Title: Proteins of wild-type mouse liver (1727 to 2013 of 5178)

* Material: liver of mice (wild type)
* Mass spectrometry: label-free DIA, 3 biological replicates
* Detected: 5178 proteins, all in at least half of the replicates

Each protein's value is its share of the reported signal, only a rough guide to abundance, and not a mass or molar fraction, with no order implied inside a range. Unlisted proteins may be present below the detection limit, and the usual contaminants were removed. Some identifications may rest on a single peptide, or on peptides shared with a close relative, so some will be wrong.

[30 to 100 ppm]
gene	name
Abcb10	ATP-binding cassette sub-family B member 10, mitochondrial
Abcc3	ATP-binding cassette sub-family C member 3
Abhd3	Phospholipase ABHD3
Ada	Adenosine deaminase
Afmid	Kynurenine formamidase
Agmo	Alkylglycerol monooxygenase
Agpat3	1-acyl-sn-glycerol-3-phosphate acyltransferase gamma
Ahcyl2/Ahcyl1	Putative adenosylhomocysteinase 3
Ahsg	Alpha-2-HS-glycoprotein
Akr1c18	Aldo-keto reductase family 1 member C18
Alcam	CD166 antigen
Alg5	Dolichyl-phosphate beta-glucosyltransferase
Ambp	Protein AMBP
Anxa11	Annexin A11
Ap1g1	AP-1 complex subunit gamma-1
Ap3m1	AP-3 complex subunit mu-1
Api5	Apoptosis inhibitor 5
Atg7	Ubiquitin-like modifier-activating enzyme ATG7
Atp13a1	Endoplasmic reticulum transmembrane helix translocase
Atp5if1	ATPase inhibitor, mitochondrial
Atp6v0c	V-type proton ATPase 16 kDa proteolipid subunit c
Bag3	BAG family molecular chaperone regulator 3
Bccip	BRCA2 and CDKN1A-interacting protein
Bub3	Mitotic checkpoint protein BUB3
C2cd2	C2 domain-containing protein 2
C4b	Complement C4-B
C8g	Complement component C8 gamma chain
Cab39	Calcium-binding protein 39
Capns1	Calpain small subunit 1
Casp3	Caspase-3
Cd1d1	Antigen-presenting glycoprotein CD1d1
Cd38	ADP-ribosyl cyclase/cyclic ADP-ribose hydrolase 1
Cd47	Leukocyte surface antigen CD47
Cd82	CD82 antigen
Cdk5/Cdk18/Cdk6/…	Cyclin-dependent kinase 5
Celf1	CUGBP Elav-like family member 1
Cfh	Complement factor H
Chmp2a	Charged multivesicular body protein 2a
Chordc1	Cysteine and histidine-rich domain-containing protein 1
Clec4f	C-type lectin domain family 4 member F
Clint1	Clathrin interactor 1
Clta	Clathrin light chain A
Clu	Clusterin
Cmah	Cytidine monophosphate-N-acetylneuraminic acid hydroxylase
Coa6	Cytochrome c oxidase assembly factor 6 homolog
Cobll1	Cordon-bleu protein-like 1
Cops2	COP9 signalosome complex subunit 2
Cops4	COP9 signalosome complex subunit 4
Cops6	COP9 signalosome complex subunit 6
Cops7a	COP9 signalosome complex subunit 7a
Cops8	COP9 signalosome complex subunit 8
Cox7a2	Cytochrome c oxidase subunit 7A2, mitochondrial
Cox7a2l	Cytochrome c oxidase subunit 7A2-like, mitochondrial
Cp	Ceruloplasmin
Cpn2	Carboxypeptidase N subunit 2
Cpne2/Cpne3	Copine-2
Crat	Carnitine O-acetyltransferase
Creld2	Protein disulfide isomerase Creld2
Crkl	Crk-like protein
Cse1l	Exportin-2
Csnk2b	Casein kinase II subunit beta
Cyp39a1	24-hydroxycholesterol 7-alpha-hydroxylase
Dap	Death-associated protein 1
Dcaf11	DDB1- and CUL4-associated factor 11
Dctn2	Dynactin subunit 2
Ddx21	Nucleolar RNA helicase 2
Denr	Density-regulated protein
Dhrs11	Dehydrogenase/reductase SDR family member 11
Dhrs7b	Dehydrogenase/reductase SDR family member 7B
Dhx15	ATP-dependent RNA helicase DHX15
Dhx8/Dhx15	ATP-dependent RNA helicase DHX8
Dnajc19	Mitochondrial import inner membrane translocase subunit TIM14
Dpm1	Dolichol-phosphate mannosyltransferase subunit 1
Drg1	Developmentally-regulated GTP-binding protein 1
Dtx3l	E3 ubiquitin-protein ligase DTX3L
Dync1i2	Cytoplasmic dynein 1 intermediate chain 2
Ece1	Endothelin-converting enzyme 1
Eif1	Eukaryotic translation initiation factor 1
Eif2b4	Translation initiation factor eIF2B subunit delta
Eif2s3y	Eukaryotic translation initiation factor 2 subunit 3, Y-linked
Eif5b	Eukaryotic translation initiation factor 5B
Elovl5	Very long chain fatty acid elongase 5
Emc2	ER membrane protein complex subunit 2
Emc3	ER membrane protein complex subunit 3
Emc4	ER membrane protein complex subunit 4
Emc7	Endoplasmic reticulum membrane protein complex subunit 7
Emc8	ER membrane protein complex subunit 8
Eng	Endoglin
Eps8l2	Epidermal growth factor receptor kinase substrate 8-like protein 2
Etfrf1	Electron transfer flavoprotein regulatory factor 1
Fam114a2	Protein FAM114A2
Fam98a/Fam98b	Protein FAM98A
Fcgr2	Low affinity immunoglobulin gamma Fc region receptor II
Fcgrt	IgG receptor FcRn large subunit p51
Fkbp11	Peptidyl-prolyl cis-trans isomerase FKBP11
Flad1	FAD synthase
Flna	Filamin-A
Gabarapl2/Gabarapl1/Gabarap	Gamma-aminobutyric acid receptor-associated protein-like 2
Gart	Trifunctional purine biosynthetic protein adenosine-3
Get3	ATPase GET3
Ghitm	Growth hormone-inducible transmembrane protein
Glb1	Beta-galactosidase
Gm2a	Ganglioside GM2 activator
Gmfb	Glia maturation factor beta
Gorasp2	Golgi reassembly-stacking protein 2
Gstm5	Glutathione S-transferase Mu 5
Gyg1	Glycogenin-1
H1-1	Histone H1.1
Hacd2	Very-long-chain (3R)-3-hydroxyacyl-CoA dehydratase 2
Hist2h2aa1	Histone H2A type 2-A
Hnmt	Histamine N-methyltransferase
Hnrnpa0	Heterogeneous nuclear ribonucleoprotein A0
Hp1bp3	Heterochromatin protein 1-binding protein 3
Hsd17b7	3-keto-steroid reductase/17-beta-hydroxysteroid dehydrogenase 7
Hspb1	Heat shock protein beta-1
Hspg2	Basement membrane-specific heparan sulfate proteoglycan core protein
Htra2	Serine protease HTRA2, mitochondrial
Igkc	Immunoglobulin kappa constant
Ilk	Scaffold protein ILK
Iscu	Iron-sulfur cluster assembly enzyme ISCU
Isg15	Ubiquitin-like protein ISG15
Itih1	Inter-alpha-trypsin inhibitor heavy chain H1
Jup	Junction plakoglobin
Khdrbs1	KH domain-containing, RNA-binding, signal transduction-associated protein 1
Kif1c/Kif1b	Kinesin-like protein KIF1C
Kpna6/Kpna1	Importin subunit alpha-7
Krt19/Krt15/Krt14/…	Keratin, type I cytoskeletal 19
Lin7c/Lin7a	Protein lin-7 homolog C
Lmnb2	Lamin-B2
Lsm2	U6 snRNA-associated Sm-like protein LSm2
Lsr	Lipolysis-stimulated lipoprotein receptor
Lss	Lanosterol synthase
Lypla2	Acyl-protein thioesterase 2
Lyplal1	Lysophospholipase-like protein 1
Maoa	Amine oxidase [flavin-containing] A
Mapk1/Mapk3	Mitogen-activated protein kinase 1
Metap1	Methionine aminopeptidase 1
Mgst3	Glutathione S-transferase 3, mitochondrial
Minar2	Major intrinsically disordered NOTCH2-binding receptor 1-like homolog
Mmaa	Methylmalonic aciduria type A homolog, mitochondrial
Mocs1	Molybdenum cofactor biosynthesis protein 1
Mrpl23	Large ribosomal subunit protein uL23m
Mrpl37	Large ribosomal subunit protein mL37
Mrpl40	Large ribosomal subunit protein mL40
Mrpl45	Large ribosomal subunit protein mL45
Mrpl47	Large ribosomal subunit protein uL29m
Mrpl49	Large ribosomal subunit protein mL49
Mrpl58	Large ribosomal subunit protein mL62
Mrps10	Small ribosomal subunit protein uS10m
Mrps11	Small ribosomal subunit protein uS11m
Mrps16	Small ribosomal subunit protein bS16m
Mrps23	Small ribosomal subunit protein mS23
Mrps27	Small ribosomal subunit protein mS27
Mrps28	Small ribosomal subunit protein bS1m
Mrps34	Small ribosomal subunit protein mS34
Mrps35	Small ribosomal subunit protein mS35
Mrps5	Small ribosomal subunit protein uS5m
Mrps9	Small ribosomal subunit protein uS9m
Mtch1	Mitochondrial carrier homolog 1
Mtnd4	NADH-ubiquinone oxidoreductase chain 4
Mug2	Murinoglobulin-2
Mvk	Mevalonate kinase
Myo1c	Unconventional myosin-Ic
Myo3b	Myosin-IIIb
Naa15	N-alpha-acetyltransferase 15, NatA auxiliary subunit
Nags	N-acetylglutamate synthase, mitochondrial
Nap1l1	Nucleosome assembly protein 1-like 1
Ndufa3	NADH dehydrogenase [ubiquinone] 1 alpha subcomplex subunit 3
Ndufaf2	NADH dehydrogenase [ubiquinone] 1 alpha subcomplex assembly factor 2
Nme3	Nucleoside diphosphate kinase 3
Nmi	N-myc-interactor
Nnt	NAD(P) transhydrogenase, mitochondrial
Nploc4	Nuclear protein localization protein 4 homolog
Nqo1	NAD(P)H dehydrogenase [quinone] 1
Nrdc	Nardilysin
Nt5c	5'(3')-deoxyribonucleotidase, cytosolic type
Nucks1	Nuclear ubiquitous casein and cyclin-dependent kinase substrate 1
Nudt21	Cleavage and polyadenylation specificity factor subunit 5
Nudt5	ADP-sugar pyrophosphatase
Nutf2	Nuclear transport factor 2
Odr4	Protein odr-4 homolog
Opa3	Optic atrophy 3 protein homolog
Pafah2	Platelet-activating factor acetylhydrolase 2, cytoplasmic
Pals2	Protein PALS2
Parp9	Protein mono-ADP-ribosyltransferase PARP9
Pdk1/Pdk2	[Pyruvate dehydrogenase (acetyl-transferring)] kinase isozyme 1, mitochondrial
Pdk2	[Pyruvate dehydrogenase (acetyl-transferring)] kinase isozyme 2, mitochondrial
Pdxdc1	Pyridoxal-dependent decarboxylase domain-containing protein 1
Pgm3	Phosphoacetylglucosamine mutase
Pias4	E3 SUMO-protein ligase PIAS4
Pir	Pirin
Pithd1	PITH domain-containing protein 1
Pitrm1	Presequence protease, mitochondrial
Plbd1	Phospholipase B-like 1
Plin2	Perilipin-2
Pon2	Serum paraoxonase/arylesterase 2
Ppp1cb	Serine/threonine-protein phosphatase PP1-beta catalytic subunit
Prcp	Lysosomal Pro-X carboxypeptidase
Prkar1a	cAMP-dependent protein kinase type I-alpha regulatory subunit
Prpsap1	Phosphoribosyl pyrophosphate synthase-associated protein 1
Prpsap2/Prpsap1	Phosphoribosyl pyrophosphate synthase-associated protein 2
Prrc1	Protein PRRC1
Psmf1	Proteasome inhibitor PI31 subunit
Ptbp3	Polypyrimidine tract-binding protein 3
Ptcd3	Small ribosomal subunit protein mS39
Ptges2	Prostaglandin E synthase 2
Pttg1ip	Pituitary tumor-transforming gene 1 protein-interacting protein
Rab21	Ras-related protein Rab-21
Rab5a	Ras-related protein Rab-5A
Rab5b	Ras-related protein Rab-5B
Rabggta	Geranylgeranyl transferase type-2 subunit alpha
Rala/Ralb	Ras-related protein Ral-A
Rbm14	RNA-binding protein 14
Rbm39	RNA-binding protein 39
Rbm47	RNA-binding protein 47
Rbx1	E3 ubiquitin-protein ligase RBX1
Rexo2	Oligoribonuclease, mitochondrial
Rfc2	Replication factor C subunit 2
Rhot1	Mitochondrial Rho GTPase 1
Romo1	Reactive oxygen species modulator 1
Rras/Rras2	Ras-related protein R-Ras
Rtn4ip1	NAD(P)H oxidoreductase RTN4IP1, mitochondrial
Rusf1	RUS family member 1
Ruvbl1	RuvB-like 1
Sbds	Ribosome maturation protein SBDS
Sc5d	Lathosterol oxidase
Scamp3	Secretory carrier-associated membrane protein 3
Scfd1	Sec1 family domain-containing protein 1
Scrn3	Secernin-3
Sec16b	Protein transport protein Sec16B
Sec23b	Protein transport protein Sec23B
Sec62	Translocation protein SEC62
Selenoo	Protein adenylyltransferase SelO, mitochondrial
Selenot	Thioredoxin reductase-like selenoprotein T
Serpinf2	Alpha-2-antiplasmin
Sf3b3	Splicing factor 3B subunit 3
Sfxn5	Sideroflexin-5
Slc25a16	Solute carrier family 25 member 16
Slc25a21	Mitochondrial 2-oxodicarboxylate carrier
Slc25a25	Mitochondrial adenyl nucleotide antiporter SLC25A25
Slc25a45	Solute carrier family 25 member 45
Slc26a1	Sulfate anion transporter 1
Slc29a1	Equilibrative nucleoside transporter 1
Slc35d1	Nucleotide sugar transporter SLC35D1
Slc6a6/Slc6a13/Slc6a12	Sodium- and chloride-dependent taurine transporter
Slirp	SRA stem-loop-interacting RNA-binding protein, mitochondrial
Smu1	WD40 repeat-containing protein SMU1
Sntb1	Beta-1-syntrophin
Sorbs2	Sorbin and SH3 domain-containing protein 2
Spcs1	Signal peptidase complex subunit 1
Spryd4	SPRY domain-containing protein 4
Srp14	Signal recognition particle 14 kDa protein
Srp68	Signal recognition particle subunit SRP68
Srr	Serine racemase
Ssb	Lupus La protein homolog
Stim1	Stromal interaction molecule 1
Stx12	Syntaxin-12
Sugct	Succinyl-CoA:glutarate CoA-transferase
Tat	Tyrosine aminotransferase
Tbrg4	FAST kinase domain-containing protein 4
Them4	Acyl-coenzyme A thioesterase THEM4
Tjp1	Tight junction protein 1
Tmbim6	Bax inhibitor 1
Tmem160	Transmembrane protein 160
Tmem258	Dolichyl-diphosphooligosaccharide--protein glycosyltransferase subunit TMEM258
Tmod3	Tropomodulin-3
Tmx1	Thioredoxin-related transmembrane protein 1
Tmx2	Thioredoxin-related transmembrane protein 2
Tomm22	Mitochondrial import receptor subunit TOM22 homolog
Tomm40	Mitochondrial import receptor subunit TOM40 homolog
Tor1aip1	Torsin-1A-interacting protein 1
Tor1aip2	Torsin-1A-interacting protein 2
Tpm4	Tropomyosin alpha-4 chain
Trabd	TraB domain-containing protein
Trim28	Transcription intermediary factor 1-beta
Tsfm	Elongation factor Ts, mitochondrial
Ube2m	NEDD8-conjugating enzyme Ubc12
Ubxn1	UBX domain-containing protein 1
Ubxn4	UBX domain-containing protein 4
Usp9x	Ubiquitin carboxyl-terminal hydrolase 9X
Vac14	Protein VAC14 homolog
Vmp1	Vacuole membrane protein 1
Vps25	Vacuolar protein-sorting-associated protein 25
Wasf2	Actin-binding protein WASF2
Xpnpep1	Xaa-Pro aminopeptidase 1
Xpnpep3	Xaa-Pro aminopeptidase 3
Zmpste24	CAAX prenyl protease 1 homolog